LOC103640660, Calcium-transporting ATPase in Zea mays

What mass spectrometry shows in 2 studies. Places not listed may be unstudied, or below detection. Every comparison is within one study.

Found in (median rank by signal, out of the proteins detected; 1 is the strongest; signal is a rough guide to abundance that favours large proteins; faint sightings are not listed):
root [#3500 of 5200 (1 study)]

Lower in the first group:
drought (40% field capacity) vs ambient moisture (80% field capacity), both with autoclaved inoculum — roots of greenhouse-grown maize plants inoculated with Andropogon virginicus soil rhizobiota — 2.4-fold (n=3)
low nitrogen (10% N) vs high nitrogen (100% N) — roots of popcorn inbred line P2 (high nitrogen use efficiency) at V6 stage — quantified only in P2 high N (n=3)